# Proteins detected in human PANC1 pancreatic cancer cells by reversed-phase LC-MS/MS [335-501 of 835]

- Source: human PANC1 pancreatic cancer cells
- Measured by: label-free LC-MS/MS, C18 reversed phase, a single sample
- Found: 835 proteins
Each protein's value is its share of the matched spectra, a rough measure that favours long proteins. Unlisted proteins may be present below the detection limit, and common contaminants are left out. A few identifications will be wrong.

| Symbol | Protein | Abundance (%) |
| --- | --- | --- |
| DDX23 | Probable ATP-dependent RNA helicase DDX23 | 0.084 |
| SFXN1 | Sideroflexin-1 | 0.084 |
| DDX18 | ATP-dependent RNA helicase DDX18 | 0.084 |
| LIMA1 | LIM domain and actin-binding protein 1 | 0.084 |
| PUF60 | Poly(U)-binding-splicing factor PUF60 | 0.084 |
| THRAP3 | Thyroid hormone receptor-associated protein 3 | 0.084 |
| PYCR2 | Pyrroline-5-carboxylate reductase 2 | 0.084 |
| HNRNPH3 | Heterogeneous nuclear ribonucleoprotein H3 | 0.084 |
| TIMM44 | Mitochondrial import inner membrane translocase subunit TIM44 | 0.084 |
| LETM1 | Mitochondrial proton/calcium exchanger protein | 0.084 |
| GNAI2 | Guanine nucleotide-binding protein G(i) subunit alpha-2 | 0.084 |
| RPLP2 | Large ribosomal subunit protein P2 | 0.084 |
| GPI | Glucose-6-phosphate isomerase | 0.084 |
| HMOX2 | Heme oxygenase 2 | 0.084 |
| PSMD2 | 26S proteasome non-ATPase regulatory subunit 2 | 0.084 |
| PTPN1 | Tyrosine-protein phosphatase non-receptor type 1 | 0.074 |
| PSMC4 | 26S proteasome regulatory subunit 6B | 0.074 |
| ECI1 | Enoyl-CoA delta isomerase 1, mitochondrial | 0.074 |
| ATP5F1C | ATP synthase F(1) complex subunit gamma, mitochondrial | 0.074 |
| RPL12 | Large ribosomal subunit protein uL11 | 0.074 |
| FKBP10 | Peptidyl-prolyl cis-trans isomerase FKBP10 | 0.074 |
| CCT3 | T-complex protein 1 subunit gamma | 0.074 |
| PPP1CA | Serine/threonine-protein phosphatase PP1-alpha catalytic subunit | 0.074 |
| RPS18 | Small ribosomal subunit protein uS13 | 0.074 |
| RPS13 | Small ribosomal subunit protein uS15 | 0.074 |
| RPL23A | Large ribosomal subunit protein uL23 | 0.074 |
| HP1BP3 | Heterochromatin protein 1-binding protein 3 | 0.074 |
| SMARCC2 | SWI/SNF complex subunit SMARCC2 | 0.074 |
| SRRT | Serrate RNA effector molecule homolog | 0.074 |
| PRDX4 | Peroxiredoxin-4 | 0.074 |
| RPL18A | Large ribosomal subunit protein eL20 | 0.074 |
| MFGE8 | Lactadherin | 0.074 |
| MCM2 | DNA replication licensing factor MCM2 | 0.074 |
| RPS27A | Ubiquitin-ribosomal protein eS31 fusion protein | 0.074 |
| ERP29 | Endoplasmic reticulum resident protein 29 | 0.074 |
| ALYREF | THO complex subunit 4 | 0.074 |
| LGALS3 | Galectin-3 | 0.074 |
| NSDHL | Sterol-4-alpha-carboxylate 3-dehydrogenase, decarboxylating | 0.074 |
| ME2 | NAD-dependent malic enzyme, mitochondrial | 0.074 |
| HEXB | Beta-hexosaminidase subunit beta | 0.074 |
| HLA-A | HLA class I histocompatibility antigen, A alpha chain | 0.074 |
| ETFA | Electron transfer flavoprotein subunit alpha, mitochondrial | 0.074 |
| SEC22B | Vesicle-trafficking protein SEC22b | 0.074 |
| ABCD3 | ATP-binding cassette sub-family D member 3 | 0.074 |
| CCT6A | T-complex protein 1 subunit zeta | 0.074 |
| DAP3 | Small ribosomal subunit protein mS29 | 0.074 |
| ADAR | Double-stranded RNA-specific adenosine deaminase | 0.074 |
| RPL7A | Large ribosomal subunit protein eL8 | 0.074 |
| CCT2 | T-complex protein 1 subunit beta | 0.074 |
| CYCS | Cytochrome c | 0.074 |
| BOP1 | Ribosome biogenesis protein BOP1 | 0.074 |
| SAFB | Scaffold attachment factor B1 | 0.074 |
| ATP5PB | ATP synthase peripheral stalk subunit b, mitochondrial | 0.074 |
| ACIN1 | Apoptotic chromatin condensation inducer in the nucleus | 0.074 |
| FAF2 | FAS-associated factor 2 | 0.074 |
| G6PD | Glucose-6-phosphate 1-dehydrogenase | 0.074 |
| UQCRFS1P1 | Putative cytochrome b-c1 complex subunit Rieske-like protein 1 | 0.074 |
| SLC16A3 | Monocarboxylate transporter 4 | 0.074 |
| DDX46 | Probable ATP-dependent RNA helicase DDX46 | 0.074 |
| TRMT10C | tRNA methyltransferase 10 homolog C | 0.074 |
| CAND1 | Cullin-associated NEDD8-dissociated protein 1 | 0.074 |
| HDAC2 | Histone deacetylase 2 | 0.074 |
| PA2G4 | Proliferation-associated protein 2G4 | 0.074 |
| YARS2 | Tyrosine--tRNA ligase, mitochondrial | 0.074 |
| CCT7 | T-complex protein 1 subunit eta | 0.074 |
| FUBP1 | Far upstream element-binding protein 1 | 0.074 |
| KPNA4 | Importin subunit alpha-3 | 0.065 |
| PCK2 | Phosphoenolpyruvate carboxykinase [GTP], mitochondrial | 0.065 |
| KHDRBS1 | KH domain-containing, RNA-binding, signal transduction-associated protein 1 | 0.065 |
| EIF5A | Eukaryotic translation initiation factor 5A-1 | 0.065 |
| RPL23 | Large ribosomal subunit protein uL14 | 0.065 |
| TPI1 | Triosephosphate isomerase | 0.065 |
| SRSF6 | Serine/arginine-rich splicing factor 6 | 0.065 |
| TBRG4 | FAST kinase domain-containing protein 4 | 0.065 |
| HSD17B12 | Very-long-chain 3-oxoacyl-CoA reductase | 0.065 |
| IDH3B | Isocitrate dehydrogenase [NAD] subunit beta, mitochondrial | 0.065 |
| ERLIN1 | Erlin-1 | 0.065 |
| DDX47 | Probable ATP-dependent RNA helicase DDX47 | 0.065 |
| TMX1 | Thioredoxin-related transmembrane protein 1 | 0.065 |
| HACD3 | Very-long-chain (3R)-3-hydroxyacyl-CoA dehydratase 3 | 0.065 |
| HMGA1 | High mobility group protein HMG-I/HMG-Y | 0.065 |
| SLIRP | SRA stem-loop-interacting RNA-binding protein, mitochondrial | 0.065 |
| NUP93 | Nuclear pore complex protein Nup93 | 0.065 |
| CBX3 | Chromobox protein homolog 3 | 0.065 |
| RPL32 | Large ribosomal subunit protein eL32 | 0.065 |
| SNRPD3 | Small nuclear ribonucleoprotein Sm D3 | 0.065 |
| RPL26 | Large ribosomal subunit protein uL24 | 0.065 |
| SON | Protein SON | 0.065 |
| RPL5 | Large ribosomal subunit protein uL18 | 0.065 |
| COLGALT1 | Procollagen galactosyltransferase 1 | 0.065 |
| CBX5 | Chromobox protein homolog 5 | 0.065 |
| NUP205 | Nuclear pore complex protein Nup205 | 0.065 |
| CLIC1 | Chloride intracellular channel protein 1 | 0.065 |
| HADH | Hydroxyacyl-coenzyme A dehydrogenase, mitochondrial | 0.065 |
| RRS1 | Ribosome biogenesis regulatory protein homolog | 0.065 |
| PICALM | Phosphatidylinositol-binding clathrin assembly protein | 0.065 |
| SNRPD2 | Small nuclear ribonucleoprotein Sm D2 | 0.065 |
| PSMC1 | 26S proteasome regulatory subunit 4 | 0.065 |
| RPS7 | Small ribosomal subunit protein eS7 | 0.065 |
| ATP5PO | ATP synthase peripheral stalk subunit OSCP, mitochondrial | 0.065 |
| MCM3 | DNA replication licensing factor MCM3 | 0.065 |
| RCC1 | Regulator of chromosome condensation | 0.065 |
| ACSL3 | Fatty acid CoA ligase Acsl3 | 0.065 |
| LPCAT2 | Lysophosphatidylcholine acyltransferase 2 | 0.065 |
| PFN1 | Profilin-1 | 0.065 |
| CDC5L | Cell division cycle 5-like protein | 0.065 |
| TCP1 | T-complex protein 1 subunit alpha | 0.065 |
| HNRNPAB | Heterogeneous nuclear ribonucleoprotein A/B | 0.065 |
| GNAS | Guanine nucleotide-binding protein G(s) subunit alpha isoforms short | 0.065 |
| TMEM43 | Transmembrane protein 43 | 0.065 |
| YWHAB | 14-3-3 protein beta/alpha | 0.065 |
| YWHAQ | 14-3-3 protein theta | 0.065 |
| RAB10 | Ras-related protein Rab-10 | 0.065 |
| PSMD13 | 26S proteasome non-ATPase regulatory subunit 13 | 0.065 |
| RRBP1 | Ribosome-binding protein 1 | 0.065 |
| SLC25A22 | Mitochondrial glutamate carrier 1 | 0.065 |
| XRN2 | 5'-3' exoribonuclease 2 | 0.065 |
| CDC42 | Cell division control protein 42 homolog | 0.056 |
| SLC25A6 | ADP/ATP translocase 3 | 0.056 |
| NDUFAB1 | Acyl carrier protein, mitochondrial | 0.056 |
| HSPB1 | Heat shock protein beta-1 | 0.056 |
| CD59 | CD59 glycoprotein | 0.056 |
| PSMA1 | Proteasome subunit alpha type-1 | 0.056 |
| HSPA4 | Heat shock 70 kDa protein 4 | 0.056 |
| CAPZB | F-actin-capping protein subunit beta | 0.056 |
| ATAD3A | ATPase family AAA domain-containing protein 3A | 0.056 |
| RAC1 | Ras-related C3 botulinum toxin substrate 1 | 0.056 |
| CAPRIN1 | Caprin-1 | 0.056 |
| RPLP1 | Large ribosomal subunit protein P1 | 0.056 |
| SRSF7 | Serine/arginine-rich splicing factor 7 | 0.056 |
| CYB5B | Cytochrome b5 type B | 0.056 |
| COX4I1 | Cytochrome c oxidase subunit 4 isoform 1, mitochondrial | 0.056 |
| RPL22 | Large ribosomal subunit protein eL22 | 0.056 |
| SSR4 | Translocon-associated protein subunit delta | 0.056 |
| SNRPD1 | Small nuclear ribonucleoprotein Sm D1 | 0.056 |
| SPCS2 | Signal peptidase complex subunit 2 | 0.056 |
| PON2 | Serum paraoxonase/arylesterase 2 | 0.056 |
| HSDL2 | Hydroxysteroid dehydrogenase-like protein 2 | 0.056 |
| DAD1 | Dolichyl-diphosphooligosaccharide--protein glycosyltransferase subunit DAD1 | 0.056 |
| SRPRB | Signal recognition particle receptor subunit beta | 0.056 |
| RPL36 | Large ribosomal subunit protein eL36 | 0.056 |
| TECR | Very-long-chain enoyl-CoA reductase | 0.056 |
| TM9SF4 | Transmembrane 9 superfamily member 4 | 0.056 |
| TMED2 | Transmembrane emp24 domain-containing protein 2 | 0.056 |
| ACTBL2 | Beta-actin-like protein 2 | 0.056 |
| NOP2 | 28S rRNA (cytosine(4447)-C(5))-methyltransferase | 0.056 |
| ACAD9 | Complex I assembly factor ACAD9, mitochondrial | 0.056 |
| HNRNPD | Heterogeneous nuclear ribonucleoprotein D0 | 0.056 |
| MCM4 | DNA replication licensing factor MCM4 | 0.056 |
| PSMA5 | Proteasome subunit alpha type-5 | 0.056 |
| EEF1B2 | Elongation factor 1-beta | 0.056 |
| SCP2 | Sterol carrier protein 2 | 0.056 |
| SRPRA | Signal recognition particle receptor subunit alpha | 0.056 |
| MSN | Moesin | 0.056 |
| RAB14 | Ras-related protein Rab-14 | 0.056 |
| VAT1 | Synaptic vesicle membrane protein VAT-1 homolog | 0.056 |
| AHNAK2 | Protein AHNAK2 | 0.056 |
| DLST | Dihydrolipoyllysine-residue succinyltransferase component of 2-oxoglutarate dehydrogenase complex, mitochondrial | 0.056 |
| NACA | Nascent polypeptide-associated complex subunit alpha, muscle-specific form | 0.056 |
| PGRMC2 | Membrane-associated progesterone receptor component 2 | 0.056 |
| SPTLC1 | Serine palmitoyltransferase 1 | 0.056 |
| UGDH | UDP-glucose 6-dehydrogenase | 0.056 |
| NDUFS3 | NADH dehydrogenase [ubiquinone] iron-sulfur protein 3, mitochondrial | 0.056 |
| NUP155 | Nuclear pore complex protein Nup155 | 0.056 |
| ZMPSTE24 | CAAX prenyl protease 1 homolog | 0.056 |
| SGPL1 | Sphingosine-1-phosphate lyase 1 | 0.056 |
| FUS | RNA-binding protein FUS | 0.056 |